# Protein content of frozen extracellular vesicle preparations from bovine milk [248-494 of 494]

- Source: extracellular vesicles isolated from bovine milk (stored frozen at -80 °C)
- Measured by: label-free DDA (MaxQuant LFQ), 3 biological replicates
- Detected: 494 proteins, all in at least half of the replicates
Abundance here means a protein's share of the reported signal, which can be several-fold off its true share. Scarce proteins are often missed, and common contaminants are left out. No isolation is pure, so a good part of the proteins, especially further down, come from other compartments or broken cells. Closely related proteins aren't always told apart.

| rank | symbol | protein | amount (ppm) | detected in | annotated in |
| --- | --- | --- | --- | --- | --- |
| 248 | G5E5T5 | Ig-like domain-containing protein | 120 | 3/3 |  |
| 249 | YWHAG | 14-3-3 protein gamma | 120 | 3/3 | cytoplasm and cytosol |
| 250 | PCDHGB4 | Protocadherin gamma subfamily B, 4 | 120 | 3/3 |  |
| 251 | TPT1 | Translationally-controlled tumor protein | 120 | 3/3 | cytoplasm |
| 252 | TSG101 | Tumor susceptibility 101 | 120 | 3/3 |  |
| 253 | PALS1 | Protein PALS1 | 120 | 3/3 |  |
| 254 | S100B | Protein S100-B | 120 | 2/3 | cytoplasm and nucleus |
| 255 | RAB11FIP5 | RAB11 family interacting protein 5 | 120 | 3/3 |  |
| 256 | AP2B1 | AP-2 complex subunit beta | 110 | 3/3 | cell membrane and membrane |
| 257 | PFN1 | Profilin-1 | 110 | 3/3 | cytoplasm and cytoskeleton |
| 258 | NDRG1 | Protein NDRG1 | 110 | 3/3 | cytoplasm and cytosol |
| 259 | CD109 | CD109 molecule | 110 | 3/3 |  |
| 260 | HSPA1B/HSPA1A | Heat shock 70 kDa protein 1B | 110 | 3/3 | cytoplasm and cytoskeleton |
| 261 | SNAP23 | Synaptosomal-associated protein | 110 | 3/3 |  |
| 262 | PSAT1 | Phosphoserine aminotransferase | 110 | 3/3 |  |
| 263 | GLG1 | Golgi apparatus protein 1 | 110 | 3/3 |  |
| 264 | BROX | BRO1 domain-containing protein BROX | 110 | 3/3 |  |
| 265 | TMC4 | Transmembrane channel-like protein | 110 | 3/3 |  |
| 266 | CGN1 | Conglutinin | 110 | 3/3 |  |
| 267 | CFB | Complement factor B | 110 | 3/3 | secreted and cell surface |
| 268 | OS9 | Protein OS-9 | 110 | 3/3 | endoplasmic reticulum |
| 269 | CALB1 | Calbindin | 110 | 3/3 |  |
| 270 | MARCKSL1 | MARCKS-related protein | 110 | 3/3 | cytoplasm and cytoskeleton |
| 271 | TPI1 | Triosephosphate isomerase | 110 | 3/3 | cytoplasm |
| 272 | G5E641 | Ig-like domain-containing protein | 110 | 3/3 |  |
| 273 | GNPTG | N-acetylglucosamine-1-phosphotransferase subunit gamma | 110 | 3/3 | secreted and Golgi |
| 274 | GNAQ | Guanine nucleotide-binding protein subunit alpha | 110 | 3/3 |  |
| 275 | TTYH3 | Protein tweety homolog | 100 | 3/3 |  |
| 276 | ITIH4 | Inter-alpha-trypsin inhibitor heavy chain H4 | 100 | 3/3 | secreted |
| 277 | GNG5 | Guanine nucleotide-binding protein G(I)/G(S)/G(O) subunit gamma-5 | 100 | 3/3 | cell membrane |
| 278 | VPS4A | vesicle-fusing ATPase | 100 | 3/3 |  |
| 279 | PATJ | PATJ crumbs cell polarity complex component | 100 | 3/3 |  |
| 280 | GNAS | Guanine nucleotide-binding protein G(s) subunit alpha isoforms short | 100 | 3/3 | cell membrane |
| 281 | RAB11FIP1 | RAB11 family interacting protein 1 | 100 | 3/3 |  |
| 282 | VPS4B | Vacuolar protein sorting-associated protein 4B | 99 | 3/3 | late endosome membrane |
| 283 | PTPRJ | protein-tyrosine-phosphatase | 99 | 3/3 |  |
| 284 | G3N2D7 | Ig-like domain-containing protein | 98 | 3/3 |  |
| 285 | NELL2 | Protein kinase C-binding protein NELL2 | 98 | 3/3 | secreted |
| 286 | RAB1B | Ras-related protein Rab-1B | 98 | 3/3 | cytoplasm and membrane |
| 287 | GPI | Glucose-6-phosphate isomerase | 97 | 3/3 | cytoplasm and secreted |
| 288 | LAP3 | Cytosol aminopeptidase | 97 | 3/3 | cytoplasm |
| 289 | RRAS | RAS related | 96 | 3/3 |  |
| 290 | APRT | Adenine phosphoribosyltransferase | 95 | 3/3 | cytoplasm |
| 291 | RP2 | Protein XRP2 | 94 | 3/3 |  |
| 292 | SH3BGRL3 | SH3 domain-binding glutamic acid-rich-like protein 3 | 94 | 3/3 | cytoplasm and cytosol |
| 293 | TOLLIP | Toll-interacting protein | 94 | 3/3 | cytoplasm and endosome |
| 294 | RAP2C | Ras-related protein Rap-2c | 93 | 3/3 | cytoplasm and recycling endosome membrane |
| 295 | OSMR | Oncostatin M receptor | 90 | 3/3 |  |
| 296 | MBL | Mannose-binding protein C | 90 | 3/3 | secreted |
| 297 | ANXA7 | Annexin A7 | 89 | 3/3 |  |
| 298 | MVB12A | Multivesicular body subunit 12A | 89 | 3/3 | cytoplasm and cytoskeleton |
| 299 | CFH | Complement factor H | 88 | 3/3 | secreted |
| 300 | ATIC | Bifunctional purine biosynthesis protein ATIC | 87 | 3/3 | cytoplasm and cytosol |
| 301 | VPS28 | Vacuolar protein sorting-associated protein 28 homolog | 86 | 3/3 | cell membrane and late endosome membrane |
| 302 | LIN7C | Protein lin-7 homolog C | 86 | 3/3 | cell membrane and basolateral cell membrane |
| 303 | FETUB | Fetuin-B | 86 | 3/3 | secreted |
| 304 | STX3 | Syntaxin 3 | 85 | 3/3 |  |
| 305 | CHMP1B | Charged multivesicular body protein 1b | 85 | 3/3 | cytoplasm and cytosol |
| 306 | GFUS | GDP-L-fucose synthase | 85 | 3/3 |  |
| 307 | VPS37B | VPS37B subunit of ESCRT-I | 83 | 3/3 |  |
| 308 | GMPPB | Mannose-1-phosphate guanylyltransferase catalytic subunit beta | 81 | 3/3 | cytoplasm |
| 309 | CLTC | Clathrin heavy chain 1 | 80 | 3/3 | cytoplasmic vesicle membrane and membrane |
| 310 | MASP1 | MBL associated serine protease 1 | 80 | 3/3 |  |
| 311 | ACSS2 | Propionate--CoA ligase | 80 | 3/3 |  |
| 312 | ARRDC1 | Arrestin domain containing 1 | 79 | 3/3 |  |
| 313 | RAB3D | RAB3D, member RAS oncogene family | 78 | 2/3 |  |
| 314 | RAB5B | small monomeric GTPase | 78 | 3/3 |  |
| 315 | A0AAA9U1D2 | Ig-like domain-containing protein | 78 | 2/3 |  |
| 316 | S100A11 | Protein S100 | 77 | 3/3 |  |
| 317 | MAN2B1 | Lysosomal alpha-mannosidase | 77 | 3/3 | lysosome |
| 318 | DPP3 | Dipeptidyl peptidase 3 | 76 | 3/3 |  |
| 319 | PTHLH | Parathyroid hormone-related protein | 75 | 3/3 | secreted and cytoplasm |
| 320 | ALOX15 | Polyunsaturated fatty acid lipoxygenase ALOX15 | 75 | 3/3 | cytoplasm and cytosol |
| 321 | SERPIND1 | Serpin family D member 1 | 75 | 3/3 |  |
| 322 | ALDOC | Fructose-bisphosphate aldolase | 74 | 3/3 |  |
| 323 | VNN1 | Pantetheinase | 74 | 3/3 | cell membrane |
| 324 | CAPZB | F-actin-capping protein subunit beta | 74 | 3/3 | cytoplasm and cytoskeleton |
| 325 | NIBAN2 | Niban apoptosis regulator 2 | 73 | 3/3 |  |
| 326 | B4GALT1 | Beta-1,4-galactosyltransferase 1 | 73 | 3/3 | Golgi and cell membrane |
| 327 | SLC11A2 | SLC11A2 protein | 72 | 3/3 |  |
| 328 | SLC16A1 | Monocarboxylate transporter 1 | 72 | 3/3 | cell membrane and basolateral cell membrane |
| 329 | PROM1 | Prominin 1 | 71 | 3/3 |  |
| 330 | FBP1 | Fructose-1,6-bisphosphatase 1 | 71 | 3/3 |  |
| 331 | CTSD | Cathepsin D | 70 | 3/3 | lysosome and melanosome |
| 332 | IGFBP7 | Insulin like growth factor binding protein 7 | 69 | 3/3 |  |
| 333 | RHOG | Ras homolog family member G | 69 | 3/3 |  |
| 334 | MYL6 | Myosin light polypeptide 6 | 69 | 3/3 |  |
| 335 | VTA1 | Vacuolar protein sorting-associated protein VTA1 homolog | 69 | 3/3 | cytoplasm and endosome membrane |
| 336 | DYNLL2/DYNLL1 | Dynein light chain 2, cytoplasmic | 68 | 3/3 | cytoplasm and cytoskeleton |
| 337 | APCS | Serum amyloid P-component | 68 | 3/3 | secreted |
| 338 | GSTM1 | Glutathione S-transferase Mu 1 | 67 | 3/3 | cytoplasm |
| 339 | PCOLCE | Procollagen C-endopeptidase enhancer | 67 | 3/3 |  |
| 340 | NAPA | Alpha-soluble NSF attachment protein | 66 | 3/3 | cell membrane |
| 341 | ITFG1 | Integrin alpha FG-GAP repeat containing 1 | 66 | 3/3 |  |
| 342 | RNASE2 | Ribonuclease A family member 2 | 66 | 3/3 |  |
| 343 | PLSCR2 | Phospholipid scramblase 2 | 65 | 3/3 | membrane |
| 344 | ADAM10 | Disintegrin and metalloproteinase domain-containing protein 10 | 65 | 3/3 | Golgi and cell membrane |
| 345 | BOLA-NC1 | BOLA class I histocompatibility antigen, alpha chain BL3-6 | 64 | 3/3 | membrane |
| 346 | RNH1 | Ribonuclease inhibitor | 63 | 3/3 |  |
| 347 | M-SAA3.2 | Serum amyloid A protein | 63 | 2/3 |  |
| 348 | TARS1 | Threonine--tRNA ligase 1, cytoplasmic | 63 | 3/3 | cytoplasm |
| 349 | TUBA1D | Tubulin alpha-1D chain | 63 | 3/3 | cytoplasm and cytoskeleton |
| 350 | FDPS | Farnesyl pyrophosphate synthase | 62 | 3/3 | cytoplasm |
| 351 | CD47 | Leukocyte surface antigen CD47 | 61 | 2/3 | cell membrane |
| 352 | GNAI1 | Guanine nucleotide-binding protein G(i) subunit alpha-1 | 61 | 3/3 | nucleus and cytoplasm |
| 353 | ST13 | Heat shock 70kD protein binding protein | 60 | 3/3 |  |
| 354 | MYO1C | Unconventional myosin-Ic | 60 | 3/3 | cytoplasm and nucleus |
| 355 | SERPINB1 | Leukocyte elastase inhibitor | 60 | 3/3 | secreted and cytoplasm |
| 356 | RDX | Radixin | 59 | 3/3 | cell membrane and cytoplasm |
| 357 | LPL | Lipoprotein lipase | 59 | 3/3 | cell membrane and secreted |
| 358 | EFNA1 | Ephrin-A1 | 58 | 3/3 | cell membrane and secreted |
| 359 | UBE2N | Ubiquitin-conjugating enzyme E2 N | 57 | 3/3 |  |
| 360 | EXOC1 | Exocyst complex component 1 | 57 | 3/3 |  |
| 361 | H1-5 | H1.5 linker histone, cluster member | 56 | 2/3 |  |
| 362 | GALE | UDP-glucose 4-epimerase | 56 | 3/3 |  |
| 363 | CTSV/CTSL | Cathepsin L2 | 55 | 2/3 | lysosome |
| 364 | CEACAM1 | Carcinoembryonic antigen related cell adhesion molecule 1 | 55 | 2/3 |  |
| 365 | CIDEA | Cell death inducing DFFA like effector a | 54 | 3/3 |  |
| 366 | SLC3A2 | Solute carrier family 3 member 2 | 54 | 3/3 |  |
| 367 | GPC1 | Glypican-1 | 54 | 3/3 | cell membrane and endosome |
| 368 | CMTM7 | CKLF like MARVEL transmembrane domain containing 7 | 54 | 2/3 |  |
| 369 | CMPK1 | UMP-CMP kinase | 53 | 3/3 | nucleus and cytoplasm |
| 370 | EXOC5 | Exocyst complex component 5 | 53 | 3/3 |  |
| 371 | FN1 | Fibronectin | 53 | 3/3 | secreted and extracellular space |
| 372 | TMC5 | Transmembrane channel-like protein | 53 | 3/3 |  |
| 373 | FGR | Tyrosine-protein kinase | 53 | 3/3 |  |
| 374 | EXOC6 | Exocyst complex component | 52 | 3/3 |  |
| 375 | DHRS11 | Dehydrogenase/reductase SDR family member 11 | 52 | 3/3 | secreted |
| 376 | PGM2 | Phosphoglucomutase 2 | 52 | 3/3 |  |
| 377 | NPEPPS | Aminopeptidase | 51 | 3/3 |  |
| 378 | PCBP1 | Poly(rC)-binding protein 1 | 50 | 3/3 | nucleus and cytoplasm |
| 379 | DNAJB9 | DnaJ homolog subfamily B member 9 | 50 | 3/3 |  |
| 380 | FZD2 | Frizzled-2 | 50 | 3/3 |  |
| 381 | PRXL2B | Prostamide/prostaglandin F synthase | 50 | 3/3 | cytoplasm and cytosol |
| 382 | MOB1A | MOB kinase activator 1A | 50 | 3/3 |  |
| 383 | RAB21 | Ras-related protein Rab-21 | 49 | 3/3 | endoplasmic reticulum and Golgi |
| 384 | DDAH1 | N(G),N(G)-dimethylarginine dimethylaminohydrolase 1 | 49 | 2/3 |  |
| 385 | NCSTN | Nicastrin | 48 | 3/3 |  |
| 386 | ESD | S-formylglutathione hydrolase | 48 | 2/3 | cytoplasm and cytoplasmic vesicle |
| 387 | SARS1 | Serine--tRNA ligase, cytoplasmic | 48 | 3/3 | cytoplasm and nucleus |
| 388 | PGM1 | Phosphoglucomutase-1 | 48 | 3/3 | cytoplasm |
| 389 | ALDH9A1 | 4-trimethylaminobutyraldehyde dehydrogenase | 47 | 3/3 | cytoplasm and cytosol |
| 390 | ADGRG2 | Adhesion G protein-coupled receptor G2 | 47 | 3/3 |  |
| 391 | EXOC7 | Exocyst complex component 7 | 47 | 3/3 |  |
| 392 | FST | Follistatin | 47 | 3/3 | secreted and nucleus |
| 393 | ACTN1 | Alpha-actinin-1 | 47 | 3/3 | cytoplasm and cytoskeleton |
| 394 | HPN | HPN protein | 47 | 3/3 |  |
| 395 | PRDX2 | Peroxiredoxin-2 | 46 | 3/3 | cytoplasm |
| 396 | GPD1L | Glycerol-3-phosphate dehydrogenase | 45 | 3/3 |  |
| 397 | QSOX1 | Sulfhydryl oxidase | 45 | 3/3 |  |
| 398 | ADAM9 | Peptidase M12B propeptide domain-containing protein | 45 | 2/3 |  |
| 399 | UBE2V2 | Ubiquitin-conjugating enzyme E2 variant 2 | 44 | 2/3 |  |
| 400 | LGALS3BP | Galectin-3-binding protein | 44 | 3/3 | secreted and extracellular space |
| 401 | TOM1L1 | Target of myb1 like 1 membrane trafficking protein | 43 | 3/3 |  |
| 402 | CD81 | CD81 antigen | 43 | 2/3 | cell membrane and basolateral cell membrane |
| 403 | GFRA2 | GDNF family receptor alpha-2 | 43 | 3/3 | cell membrane |
| 404 | A0A3Q1M3A8 | Ig-like domain-containing protein | 43 | 3/3 |  |
| 405 | EXOC3 | Exocyst complex component 3 | 42 | 3/3 | cytoplasm and perinuclear region |
| 406 | LASP1 | LIM and SH3 domain protein 1 | 42 | 3/3 | cytoplasm and cell cortex |
| 407 | DBI | Acyl-CoA-binding protein | 42 | 3/3 | endoplasmic reticulum and Golgi |
| 408 | EXOC4 | Exocyst complex component Sec8 | 42 | 3/3 |  |
| 409 | LYPLA2 | palmitoyl-protein hydrolase | 41 | 2/3 |  |
| 410 | EXOC2 | Exocyst complex component 2 | 40 | 2/3 |  |
| 411 | DYNC1H1 | Dynein cytoplasmic 1 heavy chain 1 | 40 | 3/3 |  |
| 412 | IQGAP1 | IQ motif containing GTPase activating protein 1 | 40 | 3/3 |  |
| 413 | EXOC8 | Exocyst complex component 8 | 39 | 3/3 | cytoplasm and perinuclear region |
| 414 | RHOF | Rho-related GTP-binding protein RhoF | 38 | 3/3 | cell membrane and cytoplasm |
| 415 | UBE2L3 | Ubiquitin-conjugating enzyme E2 L3 | 38 | 2/3 | nucleus and cytoplasm |
| 416 | ACSL1 | Long-chain-fatty-acid--CoA ligase | 38 | 3/3 |  |
| 417 | LUM | Lumican | 37 | 3/3 | secreted and extracellular space |
| 418 | ICAM3 | Intercellular adhesion molecule 3 | 37 | 3/3 | membrane |
| 419 | LIFR | LIF receptor subunit alpha | 37 | 3/3 |  |
| 420 | PRDX6 | Peroxiredoxin-6 | 37 | 3/3 | cytoplasm and lysosome |
| 421 | SERPINB5 | Serpin B5 | 37 | 3/3 |  |
| 422 | NPC1 | NPC intracellular cholesterol transporter 1 | 36 | 2/3 |  |
| 423 | LYN | Tyrosine-protein kinase | 36 | 2/3 |  |
| 424 | ATRN | Attractin | 36 | 2/3 |  |
| 425 | CAB39 | Calcium-binding protein 39 | 36 | 3/3 | cytoplasm |
| 426 | PROM2 | Prominin 2 | 36 | 3/3 |  |
| 427 | RBP4 | Retinol-binding protein 4 | 36 | 3/3 | secreted |
| 428 | P4HB | Protein disulfide-isomerase | 35 | 3/3 | endoplasmic reticulum and melanosome |
| 429 | ADM2 | Adrenomedullin 2 | 35 | 3/3 |  |
| 430 | SND1 | Staphylococcal nuclease domain-containing protein 1 | 35 | 3/3 | cytoplasm and nucleus |
| 431 | STXBP1 | Syntaxin-binding protein 1 | 34 | 3/3 | cytoplasm and cytosol |
| 432 | RAB5A | Ras-related protein Rab-5A | 34 | 2/3 | cell membrane and early endosome membrane |
| 433 | LRRC57 | Leucine rich repeat containing 57 | 34 | 3/3 |  |
| 434 | PFKL | ATP-dependent 6-phosphofructokinase, liver type | 33 | 3/3 | cytoplasm |
| 435 | ARL15 | ADP-ribosylation factor-like protein 15 | 33 | 2/3 |  |
| 436 | VPS35 | Vacuolar protein sorting-associated protein 35 | 33 | 3/3 | cytoplasm and membrane |
| 437 | QDPR | Dihydropteridine reductase | 32 | 2/3 |  |
| 438 | TUBB4B/TUBB5/TUBB4A/… | Tubulin beta-4B chain | 32 | 2/3 | cytoplasm and cytoskeleton |
| 439 | DCXR | L-xylulose reductase | 32 | 2/3 | membrane |
| 440 | SLK | non-specific serine/threonine protein kinase | 32 | 3/3 |  |
| 441 | CADM1 | Cell adhesion molecule 1 | 32 | 3/3 |  |
| 442 | MYO5A | Myosin VA | 31 | 3/3 |  |
| 443 | VPS29 | Vacuolar protein sorting-associated protein 29 | 31 | 2/3 | cytoplasm and membrane |
| 444 | SERPINB6 | Serpin B6 | 30 | 3/3 | cytoplasm |
| 445 | PGLS | 6-phosphogluconolactonase | 30 | 2/3 | cytoplasm |
| 446 | CATHL4 | Cathelicidin-4 | 30 | 2/3 | secreted |
| 447 | TALDO1 | Transaldolase | 30 | 2/3 | cytoplasm |
| 448 | RAB14 | RAB14, member RAS onco family | 29 | 2/3 |  |
| 449 | PPP1CB | Serine/threonine-protein phosphatase PP1-beta catalytic subunit | 29 | 2/3 | cytoplasm and nucleus |
| 450 | MYO6 | Unconventional myosin-VI | 29 | 3/3 | Golgi and nucleus |
| 451 | TBC1D24 | TBC1 domain family member 24 | 29 | 2/3 | cell membrane and cytoplasm |
| 452 | AOC3 | Primary amine oxidase, liver isozyme | 28 | 2/3 | secreted and extracellular space |
| 453 | LBP | Lipopolysaccharide-binding protein | 27 | 3/3 | secreted and cytoplasmic granule membrane |
| 454 | GOLM2 | Protein GOLM2 | 26 | 2/3 | membrane |
| 455 | UBA1 | Ubiquitin-like modifier-activating enzyme 1 | 25 | 2/3 | cytoplasm and mitochondrion |
| 456 | WDR1 | WD repeat-containing protein 1 | 25 | 2/3 | cytoplasm and cytoskeleton |
| 457 | SIL1 | Nucleotide exchange factor SIL1 | 25 | 3/3 | endoplasmic reticulum |
| 458 | CAPN6 | Calpain 6 | 25 | 2/3 |  |
| 459 | NPTN | Neuroplastin | 25 | 2/3 |  |
| 460 | UAP1 | UDP-N-acetylglucosamine pyrophosphorylase 1 | 25 | 3/3 |  |
| 461 | ASNS | Asparagine synthetase [glutamine-hydrolyzing] | 24 | 3/3 |  |
| 462 | SLC6A8 | Sodium- and chloride-dependent creatine transporter 1 | 24 | 2/3 | cell membrane and apical cell membrane |
| 463 | PDCD6IP | Programmed cell death 6 interacting protein | 22 | 3/3 |  |
| 464 | LAMC1 | Laminin subunit gamma 1 | 22 | 3/3 |  |
| 465 | FKBP4 | Peptidyl-prolyl cis-trans isomerase FKBP4 | 22 | 3/3 | cytoplasm and cytosol |
| 466 | ANXA11 | Annexin A11 | 22 | 2/3 | cytoplasm and melanosome |
| 467 | ACTR3 | Actin-related protein 3 | 22 | 2/3 | cytoplasm and cytoskeleton |
| 468 | NANS | N-acetylneuraminate synthase | 22 | 2/3 |  |
| 469 | HP | Haptoglobin | 22 | 2/3 | secreted and extracellular space |
| 470 | PRDX5 | Peroxiredoxin-5, mitochondrial | 22 | 2/3 | mitochondrion and cytoplasm |
| 471 | LOC100848700 | Multidrug resistance-associated protein 4-like | 22 | 2/3 |  |
| 472 | MGRN1 | E3 ubiquitin-protein ligase | 21 | 3/3 |  |
| 473 | BAIAP2 | BAR/IMD domain-containing adapter protein 2 | 21 | 2/3 | cytoplasm and membrane |
| 474 | APOA4 | Apolipoprotein A-IV | 21 | 2/3 | secreted |
| 475 | SPADH1 | Spermadhesin-1 | 20 | 2/3 | secreted |
| 476 | EFCAB14 | EF-hand calcium binding domain 14 | 20 | 3/3 |  |
| 477 | RHOB | Rho-related GTP-binding protein RhoB | 19 | 2/3 | late endosome membrane and cell membrane |
| 478 | EPS15 | Epidermal growth factor receptor pathway substrate 15 | 18 | 3/3 |  |
| 479 | TMPRSS2 | Transmembrane serine protease 2 | 18 | 3/3 |  |
| 480 | GPX4 | Phospholipid hydroperoxide glutathione peroxidase | 18 | 2/3 | mitochondrion and cytoplasm |
| 481 | GNG7 | Guanine nucleotide-binding protein G(I)/G(S)/G(O) subunit gamma-7 | 17 | 2/3 | cell membrane |
| 482 | HRAS | small monomeric GTPase | 17 | 2/3 |  |
| 483 | ALDH7A1 | Alpha-aminoadipic semialdehyde dehydrogenase | 16 | 2/3 | cytoplasm and cytosol |
| 484 | IGF2R | Cation-independent mannose-6-phosphate receptor | 16 | 2/3 | Golgi and endosome membrane |
| 485 | PSPH | Phosphoserine phosphatase | 16 | 2/3 | cytoplasm and cytosol |
| 486 | LCP1 | Lymphocyte cytosolic protein 1 | 16 | 2/3 |  |
| 487 | RIPOR1 | RHO family interacting cell polarization regulator 1 | 15 | 2/3 |  |
| 488 | CARMIL1 | Capping protein regulator and myosin 1 linker 1 | 14 | 2/3 |  |
| 489 | MVB12B | Multivesicular body subunit 12B | 13 | 2/3 |  |
| 490 | CRYZ | Zeta-crystallin | 13 | 2/3 | cytoplasm |
| 491 | RAB22A | RAB22A, member RAS onco family | 12 | 2/3 |  |
| 492 | RAB25 | Ras-related protein Rab-25 | 12 | 2/3 | cell membrane and cell projection |
| 493 | CSAD | Cysteine sulfinic acid decarboxylase | 11 | 2/3 |  |
| 494 | TWF1 | Twinfilin-1 | 11 | 2/3 | cytoplasm and cytoskeleton |